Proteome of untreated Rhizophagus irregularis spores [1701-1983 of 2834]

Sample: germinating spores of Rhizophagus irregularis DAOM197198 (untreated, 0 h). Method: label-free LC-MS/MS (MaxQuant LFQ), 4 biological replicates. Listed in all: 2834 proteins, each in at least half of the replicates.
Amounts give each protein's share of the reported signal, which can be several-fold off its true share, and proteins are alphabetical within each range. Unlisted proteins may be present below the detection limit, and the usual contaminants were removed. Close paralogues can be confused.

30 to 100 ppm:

| gene | protein id | name |
| --- | --- | --- |
| GLOINDRAFT_18055 | U9UKG0 | Btb/poz domain-containing protein 19 |
| GLOINDRAFT_184991 | U9TW37 |  |
| GLOINDRAFT_2487 | U9U7P1 | Protein far1-related sequence 11-like isoform x2 |
| GLOINDRAFT_257768 | U9T5W3 | Putative NADPH-dependent beta-ketoacyl reductase |
| GLOINDRAFT_287466 | U9SW61 | Myosin regulatory light chain cdc4 |
| GLOINDRAFT_334277 | U9SKN2 | NADH-ubiquinone oxidoreductase chain 5 |
| GLOINDRAFT_334477 | U9ST73 | E3 ubiquitin-protein ligase TRIP12 |
| GLOINDRAFT_33487 | U9TFN8 | Extracellular serine-rich protein |
| GLOINDRAFT_337939 | U9TDT7 | Monothiol glutaredoxin Grx5 |
| GLOINDRAFT_338515 | U9SX73 | Niemann-Pick C1 protein |
| GLOINDRAFT_34149 | U9TJH5 | Translation initiation factor eif-2b subunit family protein |
| GLOINDRAFT_343105 | U9UMI2 | Putative ribose-5-phosphate isomerase |
| GLOINDRAFT_345069 | U9UPI4 | Uncharacterized protein |
| GLOINDRAFT_39530 | U9SQ12 | Translation initiation factor subunit eif2b-gamma |
| GLOINDRAFT_76761 | U9UP41 | Pantoate-beta-alanine ligase |
| GLOINDRAFT_9113 | U9SXI0 | Serine/threonine protein kinase |
| GLOIN_2v1451386 | A0A2H5TC30 | Chloroperoxidase |
| GLOIN_2v1454446 | A0A2H5SSU4 | Cytochrome P450 |
| GLOIN_2v1470426 | U9SKK0 | ER membrane protein complex subunit 4 |
| GLOIN_2v1476391 | U9TI11 | Glycerol-3-phosphate-acyltransferase |
| GLOIN_2v1476395 | U9U6M7 | Class E vacuolar protein-sorting machinery protein hse1 |
| GLOIN_2v1478421 | U9UDV1 | GrpE protein homolog |
| GLOIN_2v1479187 | U9TEN2 | Uncharacterized protein |
| GLOIN_2v1479843 | A0A2H5RQ08 | Epoxide hydrolase |
| GLOIN_2v1480728 | U9UCB0 | Mynd domain protein |
| GLOIN_2v1483871 | U9SV95 | Maintenance of ploidy protein mob2 |
| GLOIN_2v1494675 | A0A2H5TST7 | 3-methylcrotonyl-CoA carboxylase alpha subunit |
| GLOIN_2v1495497 | U9U288 | L-type lectin-like domain-containing protein |
| GLOIN_2v1495829 | A0A2H5SXP2 | D-arabinono-1,4-lactone oxidase-domain-containing protein |
| GLOIN_2v1497085 | U9UN94 | DNA-directed RNA polymerase I, II and III subunit Rpb5 |
| GLOIN_2v1498841 | U9TQG0 | Methyltransferase type 11 domain-containing protein |
| GLOIN_2v1502997 | A0A2H5RC42 | Serine/threonine-protein kinase TOR |
| GLOIN_2v1503762 | U9UIH9 | Nuclear pore complex protein Nup85 |
| GLOIN_2v1514563 | A0A2H5SM45 | DNA helicase |
| GLOIN_2v1518001 | A0A2H5RFH3 | Actin regulatory protein gmf1 |
| GLOIN_2v1520808 | U9UWY4 | Dicarboxylic acid transmembrane transporter |
| GLOIN_2v1520982 | A0A2H5TG29 | Crinkler effector protein N-terminal domain-containing protein |
| GLOIN_2v1524867 | U9TKX5 | Aldehyde dehydrogenase |
| GLOIN_2v1525507 | U9V7K7 | Very-long-chain 3-oxoacyl-CoA reductase |
| GLOIN_2v1529515 | A0A2H5R3Z0 | Low molecular weight phosphotyrosine protein phosphatase |
| GLOIN_2v1533425 | U9TA37 | U4/U6 x U5 tri-snRNP complex subunit PRP31 |
| GLOIN_2v1539527 | U9V628 | 3 exosome complex component RRP42 |
| GLOIN_2v1540061 | U9UKN4 | Duf89 family protein |
| GLOIN_2v1542164 | A0A2H5SDG6 | ATP-dependent RNA helicase DDX5/DBP2 |
| GLOIN_2v1542280 | U9SNE3 | Endoplasmic reticulum protein |
| GLOIN_2v1544010 | U9UJX9 | MIR domain-containing protein |
| GLOIN_2v1547656 | U9SJQ5 | Mitochondrial glycine transporter |
| GLOIN_2v1547875 | A0A2H5TCB3 | BTB/POZ protein |
| GLOIN_2v1555171 | U9SVS3 | DUF7707 domain-containing protein |
| GLOIN_2v1555736 | U9TBZ9 | Nicotinate-nucleotide pyrophosphorylase [carboxylating] |
| GLOIN_2v1560922 | U9T711 | Uncharacterized protein |
| GLOIN_2v1562102 | A0A2H5U7U0 | NADH-cytochrome b5 reductase |
| GLOIN_2v1562461 | U9STQ7 | Peptidyl-prolyl cis-trans isomerase |
| GLOIN_2v1563987 | U9TNR7 | AIG1-type G domain-containing protein |
| GLOIN_2v1573130 | U9T5G8 | P2X purinoceptor 4 |
| GLOIN_2v1574693 | U9UK51 | F-type H+-transporting ATPase subunit delta |
| GLOIN_2v1574907 | U9TSH0 | Midasin |
| GLOIN_2v1574998 | A0A2H5TY34 | Queuosine salvage protein |
| GLOIN_2v1578760 | U9TS20 | Transcription elongation factor SPT6 |
| GLOIN_2v1581793 | A0A2H5UHQ3 | Developmentally_[regulated GTP binding protein 2 |
| GLOIN_2v1585571 | A0A2H5R4L6 | Small subunit ribosomal protein S36 |
| GLOIN_2v1598869 | U9SIH1 | Metalloenzyme, LuxS/M16 peptidase-like protein |
| GLOIN_2v1599577 | U9U8F4 | Histone deacetylase complex subunit SAP18 |
| GLOIN_2v1604813 | A0A2H5UHJ5 | Jacalin-type lectin domain-containing protein |
| GLOIN_2v1605964 | A0A2H5SJA4 | Ubiquitin-protein ligase E3 (Predicted) |
| GLOIN_2v1611262 | U9UTX6 | D-lactate dehydrogenase |
| GLOIN_2v1611572 | A0A2H5RXP4 | Kinase-like domain-containing protein |
| GLOIN_2v1612703 | U9U992 | Prephenate dehydratase |
| GLOIN_2v1612840 | U9U0J5 | Glutaryl-CoA dehydrogenase |
| GLOIN_2v1618610 | U9TCY9 | Kinase-like domain-containing protein |
| GLOIN_2v1618709 | U9TJS4 | Uncharacterized protein |
| GLOIN_2v1623470 | U9SW13 | ATP-dependent RNA helicase DDX23/PRP28 |
| GLOIN_2v1623648 | A0A2H5SY98 | Vacuolar protein sorting-associated protein 27 |
| GLOIN_2v1623691 | U9THR7 | Conserved fungal protein |
| GLOIN_2v1630447 | A0A2H5T5X4 | Phosphatidylserine decarboxylase |
| GLOIN_2v1633037 | U9UAI2 | Syntaxin 1B/2/3 |
| GLOIN_2v1633486 | A0A2H5R1P8 | Vam6/Vps39-like protein vacuolar protein sorting-associated protein 39 |
| GLOIN_2v1633717 | U9UD36 | LYR motif-containing protein 4 |
| GLOIN_2v1633727 | U9U7X8 | Ubiquitin C |
| GLOIN_2v1634147 | U9SPD8 | Importin subunit alpha |
| GLOIN_2v1634586 | U9U518 | Ras-related GTP-binding protein C/D |
| GLOIN_2v1635016 | U9SZ89 | D-amino-acid oxidase |
| GLOIN_2v1636525 | U9TGA6 | Mitochondrial import inner membrane translocase subunit TIM23 |
| GLOIN_2v1646199 | U9SJQ9 | Hsp70 family protein |
| GLOIN_2v1646994 | U9TE49 | Histone acetyltransferase type B catalytic subunit |
| GLOIN_2v1648082 | A0A2H5TXT4 | Universal stress protein a-like protein |
| GLOIN_2v1653336 | A0A2H5S6D1 | Antiviral helicase SLH1 |
| GLOIN_2v1654642 | U9UE52 | NADH-dependent flavin oxidoreductase |
| GLOIN_2v1658020 | A0A2H5TM50 | Pwwp domain protein |
| GLOIN_2v1664349 | A0A2H5TIH7 | Histone deacetylase 1 |
| GLOIN_2v1668971 | U9U3F3 | Uncharacterized protein |
| GLOIN_2v1673447 | U9T382 | Guanine nucleotide-binding protein subunit gamma |
| GLOIN_2v1678578 | U9UTT8 | Hsp70 family protein |
| GLOIN_2v1684506 | A0A2H5TGX8 | Ubiquitin protease cofactor glp1 |
| GLOIN_2v1697753 | U9UVN6 | Inositol metabolism protein opi10 |
| GLOIN_2v1700470 | A0A2H5SL54 | Chitin-binding type-4 domain-containing protein |
| GLOIN_2v1703302 | U9T753 | Translocon-associated protein, alpha subunit |
| GLOIN_2v1709522 | A0A2H5SBD4 | Uncharacterized protein |
| GLOIN_2v1710306 | U9SXR2 | Vacuolar protein sorting-associated protein 29 |
| GLOIN_2v1711293 | U9TBY7 | mitochondrial import inner membrane translocase subunit TIM13 |
| GLOIN_2v1717408 | U9STI1 | Hepatitis B virus X-interacting protein |
| GLOIN_2v1720832 | U9SVY0 | tRNA ligase |
| GLOIN_2v1721328 | U9UA38 | Serine-enriched protein |
| GLOIN_2v1724405 | U9SHN2 | Small nuclear ribonucleoprotein G |
| GLOIN_2v1726323 | A0A2H5T5A6 | Uncharacterized protein |
| GLOIN_2v1726990 | U9TAB1 | Wd-repeat protein |
| GLOIN_2v1727953 | U9TCS7 | Charged multivesicular body protein |
| GLOIN_2v1728844 | U9U6T1 | MARVEL domain-containing protein |
| GLOIN_2v1734790 | A0A2H5TTK3 | Uncharacterized protein |
| GLOIN_2v1739749 | U9UGZ7 | Uncharacterized protein |
| GLOIN_2v1743573 | U9U6W3 | Lanosterol 14-alpha demethylase |
| GLOIN_2v1744343 | A0A2H5SZC4 | Methionine aminopeptidase |
| GLOIN_2v1758490 | A0A2H5SYH2 | LMBR1 domain-containing protein 1 |
| GLOIN_2v1762658 | A0A2H5SZP3 | DNA repair/transcription protein MET18/MMS19 |
| GLOIN_2v1765829 | A0A2H5R3Z8 | Conserved fungal protein |
| GLOIN_2v1767857 | U9T526 | Phosphoribosyltransferase-like protein |
| GLOIN_2v1769722 | U9U9C2 | Signal recognition particle subunit SRP14 |
| GLOIN_2v1771177 | U9TKQ1 | Prefoldin beta-like protein |
| GLOIN_2v1772049 | U9SZH2 | Tether containing UBX domain for GLUT4 |
| GLOIN_2v1772702 | U9UL71 | ATPase family aaa protein |
| GLOIN_2v1773712 | U9U8T9 | Endonuclease/exonuclease/phosphatase family protein |
| GLOIN_2v1774813 | A0A2H5SJ86 | ADP-ribosylation factor GTPase-activating protein |
| GLOIN_2v1776229 | A0A2H5T3W4 | Ring zn-finger domain-containing protein |
| GLOIN_2v1777193 | U9UN07 | Bud site selection protein 31 |
| GLOIN_2v1779652 | U9U7N7 | Uncharacterized protein |
| GLOIN_2v1781496 | A0A2H5TIF8 | TIM22 inner membrane protein import complex subunit Tim54 (Predicted) |
| GLOIN_2v1782903 | U9TK86 | Abc transporter |
| GLOIN_2v1789133 | U9UUG8 | NAD-dependent 15-hydroxyprostaglandin dehydrogenase |
| GLOIN_2v1834512 | U9UEF2 | Uncharacterized protein |
| GLOIN_2v1849394 | A0A2H5TNM0 | Adf-like domain-containing protein |
| GLOIN_2v1861098 | U9T828 | SUMO activating enzyme |
| GLOIN_2v1867335 | A0A2H5S1M3 | Isoflavone reductase family protein cipa |
| GLOIN_2v1872150 | U9ULF9 | Uncharacterized protein |
| GLOIN_2v1875565 | A0A2H5QZV9 | Kinase-like domain-containing protein |
| GLOIN_2v1875712 | U9U8C1 | Copper radical oxidase |
| GLOIN_2v1885240 | U9UKV6 | Glycoside hydrolase family 36 protein |
| LSM4 | A0A2H5RSY2 | U6 snRNA-associated Sm-like protein LSm4 |
| MED6 | A0A2H5R3Q1 | Mediator of RNA polymerase II transcription subunit 6 |
| MEF1 | A0A2H5QZ81 | Elongation factor G, mitochondrial |
| RIR_0023000 | A0A2H5QZ45 | Signal peptidase complex subunit 2 |
| RIR_0086100 | A0A2H5R1B2 | Btb/poz domain-containing protein 9 |
| RIR_0086700 | A0A2H5R1C1 | Pro-resilin isoform x1 |
| RIR_0123200 | A0A2H5R3I5 | Aryl-alcohol dehydrogenase aad14 |
| RIR_0132100 | A0A2H5R2Y3 | GTPase imap family member 7-like |
| RIR_0148300 | A0A2H5R3E9 | Karyopherin kap113 |
| RIR_0156800 | A0A2H5R3R2 | 3-ketodihydrosphingosine reductase tsc10 |
| RIR_0163400 | A0A2H5R401 | Eukaryotic translation initiation factor 2B, subunit 2 |
| RIR_0164800 | A0A2H5R504 | NAD-dependent protein deacylase |
| RIR_0165600 | A0A2H5R513 | Dolichyl-diphosphooligosaccharide-protein glycotransferase |
| RIR_0171700 | A0A2H5R487 | Histone deacetylase complex protein Sin3 |
| RIR_0183500 | A0A2H5R4M6 | DNA replication factor C subunit |
| RIR_0195000 | A0A2H5R501 | Argonaute binding protein 2 |
| RIR_0224500 | A0A2H5R737 | Ccaat box binding factor subunit c |
| RIR_0257500 | A0A2H5R762 | Uncharacterized protein |
| RIR_0272000 | A0A2H5R7Q6 | Antiviral helicase SKI2 |
| RIR_0290500 | A0A2H5R8D2 | Integral peroxisomal membrane protein |
| RIR_0296800 | A0A2H5R8J7 | 5-nucleotidase |
| RIR_0301200 | A0A2H5R8R1 | Ubiquitin domain-containing protein |
| RIR_0340010 | A0A2H5RB55 | Protein kish |
| RIR_0341400 | A0A2H5RA50 |  |
| RIR_0346600 | A0A2H5RAB7 | Uncharacterized protein |
| RIR_0353500 | A0A2H5RAK3 | Kelch repeat protein |
| RIR_0361400 | A0A2H5RAT6 | Uncharacterized protein |
| RIR_0407900 | A0A2H5RCG7 | Methyltransferase type 11 |
| RIR_0433200 | A0A2H5REB2 | U1 small nuclear ribonucleoprotein 70kDa |
| RIR_0433600 | A0A2H5RDD7 | Glyoxylate/hydroxypyruvate reductase |
| RIR_0445100 | A0A2H5RDQ7 | E3 ubiquitin-protein ligase trip12 |
| RIR_0492100 | A0A2H5RFM5 | Pre-mRNA-splicing factor CWC22 |
| RIR_0502100 | A0A2H5RFZ0 | Ribonucleoside-diphosphate reductase |
| RIR_0613300 | A0A2H5RJW1 | Proteasome component ECM29 |
| RIR_0637600 | A0A2H5RKM9 | Uncharacterized protein |
| RIR_0718200 | A0A2H5RNM0 | Translation initiation factor eif-2b epsilon subunit |
| RIR_0718300 | A0A2H5RNL6 | Actin beta/gamma 1 |
| RIR_0719900 | A0A2H5RNN6 | SWI/SNF-related matrix-associated actin-dependent regulator of chromatin subfamily D |
| RIR_0761600 | A0A2H5RQ35 | U2 small nuclear RNA auxillary factor |
| RIR_0846700 | A0A2H5RSZ2 | AP-3 complex subunit beta |
| RIR_0848700 | A0A2H5RT40 | Ww domain binding protein-2 |
| RIR_0857400 | A0A2H5RTB5 | Tyrosine aminotransferase |
| RIR_0858100 | A0A2H5RTD2 | Pre-mRNA splicing factor |
| RIR_0873600 | A0A2H5RTY1 | Peptidase s41 family protein |
| RIR_0886200 | A0A2H5RUE0 | Ubiquitin domain-containing protein |
| RIR_0991700 | A0A2H5RY42 | Extended fer/cip4 domain protein cdc15 |
| RIR_1024500 | A0A2H5RZ84 | Ste/ste20/fray protein kinase |
| RIR_1039300 | A0A2H5RZS6 | 5-3 exoribonuclease 1 |
| RIR_1039700 | A0A2H5RZR4 | L dehydrogenase |
| RIR_1066800 | A0A2H5S0Q7 | Glucosamine-6-phosphate isomerase |
| RIR_1099800 | A0A2H5S1V8 | Extracellular serine-rich protein |
| RIR_1122200 | A0A2H5S2P6 | Erythritol-mannosyl-transferase invovled in mel production |
| RIR_1172100 | A0A2H5S4H3 | Mitochondrial translocator assembly and maintenance protein 41 |
| RIR_1195800 | A0A2H5S5D8 | Serine/threonine protein kinase |
| RIR_1266500 | A0A2H5S7T7 | Nonsense-mediated mRNA decay protein 3 |
| RIR_1268300 | A0A2H5S7U2 | Rho family GTPase rho1 |
| RIR_1274100 | A0A2H5S814 | Uncharacterized protein |
| RIR_1288700 | A0A2H5S8K1 | Argonaute binding protein 1 |
| RIR_1291900 | A0A2H5S8P2 | Secondary thiamine-phosphate synthase enzyme |
| RIR_1310200 | A0A2H5S9A3 | Kelch-like protein 17 |
| RIR_1381000 | A0A2H5SBT5 | Arsenite-resistant protein asr2 |
| RIR_1417400 | A0A2H5SD33 | Uncharacterized protein |
| RIR_1567800 | A0A2H5SIA1 | Tyrosine--tRNA ligase |
| RIR_1674400 | A0A2H5SM69 | Endoplasmic reticulum protein |
| RIR_1677500 | A0A2H5SMY7 | Carboxy-terminal domain RNA polymerase II polypeptide A small phosphatase |
| RIR_1677800 | A0A2H5SMG5 | Pre-mRNA splicing factor |
| RIR_1696500 | A0A2H5SMW8 | Vamp/synaptobrevin-associated protein family protein |
| RIR_1798300 | A0A2H5SRQ4 | Cytochrome c oxidase subunit 5b |
| RIR_1803900 | A0A2H5SSA7 | Asparagine-tRNA ligase |
| RIR_1804200 | A0A2H5SRW5 | Peptidyl-prolyl cis-trans isomerase |
| RIR_1825800 | A0A2H5SSQ3 | Pentatricopeptide repeat protein |
| RIR_1828200 | A0A2H5SSQ9 | Diacylglycerol cholinephosphotransferase |
| RIR_1859600 | A0A2H5STT2 | Protein-tyrosine phosphatase |
| RIR_1890200 | A0A2H5SUV0 | Class I glutamine amidotransferase |
| RIR_1903400 | A0A2H5SVB8 | 6-hydroxy-D-nicotine oxidase |
| RIR_1909900 | U9SWE4 | Crooked neck |
| RIR_1910300 | A0A2H5SVK1 | Methylenetetrahydrofolate reductase |
| RIR_1925300 | A0A2H5SW18 | THO complex subunit 4 |
| RIR_1935800 | A0A2H5SWF5 | Uncharacterized protein |
| RIR_1947700 | A0A2H5SWT2 | Carboxylic ester hydrolase |
| RIR_1974500 | A0A2H5SXS6 | Pheromone receptor transcription factor |
| RIR_1986900 | A0A2H5SY83 | Protein SCO1/2 |
| RIR_2034300 | A0A2H5SZW3 | Uncharacterized protein |
| RIR_2065200 | A0A2H5T0V3 | Sorting nexin |
| RIR_2129300 | A0A2H5T3B7 | Conserved fungal protein |
| RIR_2183400 | A0A2H5T5A8 | Serine/threonine-protein phosphatase |
| RIR_2191400 | A0A2H5T5M1 | Membrane protein, putative |
| RIR_2346700 | A0A2H5TB43 | Ydiu domain protein |
| RIR_2347200 | A0A2H5TB34 | Adenylyl-sulfate kinase |
| RIR_2350400 | A0A2H5TB81 | Carboxypeptidase S1 |
| RIR_2371800 | A0A2H5TBZ3 | Mhck/ef2 kinase domain protein |
| RIR_2435800 | A0A2H5TE94 |  |
| RIR_2468300 | A0A2H5TFB2 | DNA topoisomerase II |
| RIR_2486900 | A0A2H5TFZ6 | Cyclin-dependent serine/threonine-protein kinase pho85 |
| RIR_2487400 | A0A2H5TG03 | Pb1 domain protein |
| RIR_2511900 | A0A2H5TGU8 | Translation machinery-associated protein 22 |
| RIR_2517900 | A0A2H5TH18 | Dnaj subfamily b member 5 |
| RIR_2535800 | A0A2H5THN8 | RNA-binding protein |
| RIR_2560500 | A0A2H5TIK1 | Vesicle-associated membrane protein 4 |
| RIR_2580310 | A0A2H5TJ98 |  |
| RIR_2584800 | A0A2H5TJG4 | Stearoyl-CoA desaturase |
| RIR_2585500 | A0A2H5TJG5 | Copii-coated vesicle component |
| RIR_2643600 | A0A2H5TLJ6 | Uncharacterized protein |
| RIR_2664600 | A0A2H5TMA2 | Ataxin-3 |
| RIR_2675200 | A0A2H5TMN2 | Late endosome to vacuole transport-related protein, putative |
| RIR_2705400 | A0A2H5TNW1 | Sterol metabolism-related protein |
| RIR_2707600 | A0A2H5TNX7 | Cytochrome b561 |
| RIR_2711900 | A0A2H5TP24 | Probable ATP-dependent RNA helicase ddx43 |
| RIR_2717700 | A0A2H5TPC6 | Uncharacterized protein |
| RIR_2748600 | A0A2H5TQG1 | Serine/threonine protein kinase |
| RIR_2758700 | A0A2H5TQP7 | Transient receptor potential cation channel subfamily a member 1 homolog isoform x1 |
| RIR_2828600 | A0A2H5TT55 | MIR domain-containing protein |
| RIR_2851100 | A0A2H5TU13 | Autophagy-related protein 2 |
| RIR_2877500 | A0A2H5TUW8 | V-type H+-transporting ATPase 21kDa proteolipid subunit |
| RIR_2878700 | A0A2H5TVC1 | Sulfurtransferase |
| RIR_2884800 | A0A2H5TV69 | 3-methylcrotonyl-CoA carboxylase beta subunit |
| RIR_2902300 | A0A2H5TVT3 | Nf-x1 finger and helicase domain protein |
| RIR_3057900 | A0A2H5U1H2 | Fad binding domain protein |
| RIR_3080200 | A0A2H5U291 | Zinc knuckle nucleic acid binding protein |
| RIR_3095700 | A0A2H5U2J9 | Uncharacterized protein |
| RIR_3112200 | A0A2H5U304 | Phosphatidylserine synthase 2 |
| RIR_3205500 | A0A2H5U6I4 | Uncharacterized protein |
| RIR_3268500 | A0A2H5U8Q9 | Splicing factor 3A subunit 3 |
| RIR_3285200 | A0A2H5U992 | Oxysterol-binding protein |
| RIR_3296800 | A0A2H5U9P6 | Alpha 1,2-mannosyltransferase |
| RIR_3321800 | A0A2H5UAA0 | Serine/threonine protein kinase |
| RIR_3335400 | A0A2H5UAY4 | Sequence orphan |
| RIR_3437500 | A0A2H5UEC1 | IQ domain-containing GTPase activating protein |
| RIR_3476100 | A0A2H5UFE2 | Serine/threonine protein kinase |
| RIR_3479300 | A0A2H5UFY8 | RNA binding protein |
| RIR_3481500 | A0A2H5UFK7 | Acyl-CoA thioesteraes 11 |
| RIR_3482300 | A0A2H5UFP6 | Tubulin-folding cofactor B |
| RIR_3483400 | A0A2H5UG35 | Intron-encoded DNA endonuclease ai5 beta |
| RIR_3486800 | A0A2H5UFV0 | HSP20 family protein |
| RIR_3505100 | A0A2H5UGU2 | Gamma-glutamyltranspeptidase / glutathione hydrolase / leukotriene-C4 hydrolase |
| RIR_3516900 | A0A2H5UH04 | Uncharacterized protein |
| RIR_3554500 | A0A2H5UI62 | Uncharacterized protein |

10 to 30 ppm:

| gene | protein id | protein name |
| --- | --- | --- |
| GLOIN_2v1582502 | A0A2H5SST9 | Cytochrome P450 |
| GLOIN_2v1617807 | A0A2H5TGT1 | RNA-binding protein cabeza-like isoform x1 |
| GLOIN_2v1715428 | U9T469 | Mitochondrial import inner membrane translocase subunit TIM23 |
| GLOIN_2v1755391 | U9TSV6 | Signal recognition particle 9 kDa protein |
| RIR_0349800 | U9SV91 | Vacuolar protein sorting-associated protein 41 |
| RIR_0533700 | A0A2H5RH40 | 1-phosphatidylinositol-3-phosphate 5-kinase |
| RIR_0643900 | A0A2H5RKZ9 | Membrane protein |
| RIR_0676600 | A0A2H5RM32 | Mitochondrial ppr repeat protein ppr5 |
| RIR_1421000 | A0A2H5SD61 | Ricin B-type lectin domain-containing protein |
| RIR_2373500 | A0A2H5TC15 | Eukaryotic translation initiation factor 4e |